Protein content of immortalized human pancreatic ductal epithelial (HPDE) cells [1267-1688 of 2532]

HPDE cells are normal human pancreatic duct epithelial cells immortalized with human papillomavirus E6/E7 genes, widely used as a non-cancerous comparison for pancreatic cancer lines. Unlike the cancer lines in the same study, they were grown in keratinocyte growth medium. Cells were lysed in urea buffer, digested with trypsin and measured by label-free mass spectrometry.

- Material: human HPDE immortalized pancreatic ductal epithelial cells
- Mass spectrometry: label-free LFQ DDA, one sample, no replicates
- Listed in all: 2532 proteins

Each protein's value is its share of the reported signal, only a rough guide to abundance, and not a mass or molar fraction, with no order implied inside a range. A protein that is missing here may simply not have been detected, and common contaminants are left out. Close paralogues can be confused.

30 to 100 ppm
- ACADM
- ACADVL
- ACBD3
- ADI1
- AFG3L2
- AGFG1
- AGRN
- AHCYL1
- AIP
- AKR1C3
- AKR7A2
- ALDH16A1
- ALDH1B1
- ALDH3A2
- ANKFY1
- ANP32E
- AP1G1
- AP3B1
- APOL2
- APP
- ARF5
- ARF6
- ARFGAP2
- ARFIP1
- ARPC5L
- ATP1B1
- ATP5MG
- ATP6V1E1
- ATP6V1G1
- BAG2
- BCAM
- BCAS2
- BID
- BLMH
- BLVRA
- BOP1
- BST2
- BTF3L4
- CAMK2D
- CARHSP1
- CARM1
- CBX1
- CCDC124
- CCDC6
- CD151
- CDA
- CDC5L
- CDH3
- CDK6
- CEBPZ
- CELF1
- CFL2
- CHERP
- CHTOP
- CIAO1
- CLNS1A
- CNOT1
- CNP
- COASY
- COPS4
- COX6A1
- COX6B1
- COX6C
- COX7A2
- CPOX
- CRK
- CRKL
- CRTAP
- CSK
- CSNK1A1
- CSNK2A2
- CSTF2
- CTBP2
- CTNNBL1
- CTSA
- CUL3
- CYB5B
- CYB5R3
- CZIB
- DCPS
- DDX39A
- DDX56
- DFFA
- DGKA
- DHCR7
- DHRS7
- DIS3
- DLAT
- DNAJC3
- DNMT1
- DPP9
- DPY30
- DYNC1LI2
- DYNLRB1/DYNLRB2
- DYNLT1
- EBF2
- EBNA1BP2
- ECHDC1
- ECI1
- ECI2
- ELAC2
- ELOVL1
- EMG1
- EML4
- ENSA
- EPB41L2
- ESYT1
- F11R
- FAF2
- FAH
- FAM162A
- FAM83H
- FAM98B
- FKBP10
- FTL
- GALE
- GALNT2
- GALNT3
- GATAD2A
- GEMIN5
- GFM1
- GIPC1
- GLS
- GNG12
- GNL1
- GNL3
- GOLGA2
- GOLGA3
- GORASP2
- GPX1
- GRSF1
- GRWD1
- H1-10
- HDAC2
- HDGFL2
- HEATR1
- HEBP2
- HECTD1
- HEXA
- HEXB
- HINT2
- HM13
- HMGN1
- HMGN3
- HSD17B12
- IDH2
- IDH3B
- IDI1
- IK
- IL18
- IL1RN
- ILK
- IMPDH1
- IPO9
- ITGA2
- ITGB6
- IVL
- KCTD12
- KGD4
- KPNA3
- KTN1
- LACTB2
- LAMC1
- LAMTOR1
- LAMTOR2
- LAMTOR5
- LARP4
- LIMS1
- LIN7C
- LRBA
- LSM14B
- LSM2
- LSM4
- LSM8
- LUC7L3
- LYPLA2
- MAP7D1
- MCMBP
- MCRIP1
- ME1
- ME2
- MEAK7
- MEMO1
- MESD
- MGST1
- MGST3
- MICALL1
- MISP
- MIX23
- MMAB
- MMS19
- MOB1A
- MRPL1
- MRPL11
- MRPL15
- MRPL18
- MRPL39
- MTA2
- MTDH
- MTHFD1L
- MTHFD2
- MVD
- MYCBP
- MYG1
- MYO18A
- NAGK
- NAPA
- NAT10
- NCKAP1
- NDUFA13
- NDUFA4
- NDUFAF2
- NDUFB10
- NDUFS3
- NDUFS6
- NDUFV1
- NHP2
- NIPSNAP1
- NLN
- NOP10
- NOP16
- NOSIP
- NPC1
- NPLOC4
- NRDC
- NSF
- NT5C2
- NT5DC1
- NTMT1
- NUDCD1
- NUFIP2
- NUP155
- NUP205
- NUP214
- NUP37
- NUP43
- NUP50
- NUP98
- NXN
- OAS2
- OCIAD1
- OGA
- OGFR
- OXCT1
- P4HA1
- PACSIN2
- PAIP1
- PALLD
- PAPSS1
- PBDC1
- PCYT1A
- PDCD10
- PDS5A
- PEA15
- PEPD
- PFDN4
- PGM1
- PGM2
- PGP
- PHF5A
- PHPT1
- PICALM
- PIN1
- PKP1
- PLAA
- PLCB3
- PLCG1
- PLOD3
- PLSCR1
- PM20D2
- PML
- PMPCB
- POLR2H
- POR
- PPID
- PPME1
- PPP1CC
- PPP1R13L
- PPP1R18
- PPP1R7
- PPP3CA/PPP3CB
- PPP4R1
- PPP5C
- PPP6R3
- PPT1
- PRKCI
- PRNP
- PRPF40A
- PRPSAP1
- PRRC2A
- PSMG1
- PSPC1
- PTPA
- PUS7
- PYCR1
- PYCR2
- RAB21
- RAB32
- RAB3GAP1
- RALB
- RANBP3
- RAVER1
- RBBP9
- RBM3
- RCN2
- RECQL
- RER1
- RFC4
- RFC5
- RHEB
- RNF114
- RNPS1
- RO60
- RPA2
- RPL7L1
- RRM2
- RRS1
- RTKN
- SAP18
- SART1
- SART3
- SCAMP3
- SCD
- SDF2L1
- SEC16A
- SEC22B
- SEC24B
- SEC61A1
- SERPINB6
- SF3A2
- SF3B5
- SF3B6
- SH3BGRL
- SHMT1
- SLC25A11
- SLC25A24
- SMNDC1
- SNRPB2
- SNRPE
- SNW1
- SNX12
- SNX2
- SOAT1
- SON
- SOX15
- SPATS2L
- SRP54
- SRPRA
- SRPRB
- SRRM1
- SRSF11
- SRSF5
- SSR1
- STAM
- STAT3
- STOM
- STT3A
- STUB1
- SUCLG1
- SUGT1
- SUMF2
- SUPT5H
- SYAP1
- SYNE1
- SYPL1
- TACO1
- TATDN1
- TBCB
- TBCD
- TBL1XR1
- TBL3
- TBRG4
- TFAM
- TGFBI
- TIAL1
- TICAM2/TMED7
- TIGAR
- TIMM9
- TIPRL
- TK1
- TM9SF2
- TM9SF4
- TMED2
- TMEM43
- TNPO3
- TRAPPC3
- TRIP10
- TRMT10C
- TRMT112
- TRMT6
- TSR1
- TUBG1/TUBG2
- TWF2
- TXLNG
- U2SURP
- UBA3
- UBE2I
- UBE2Z
- UBTF
- UBXN1
- UCK2
- UFD1
- UHRF1
- UNC45A
- UQCRFS1/UQCRFS1P1
- USP10
- USP9X
- VAMP2
- VTA1
- WBP11
- WDR18
- WDR36
- WDR5
- WDR75
- XPO5
- YLPM1
- ZFP36L2
- ZFR
- ZNF207
- ZNF326
- ZNF330
- ZRANB2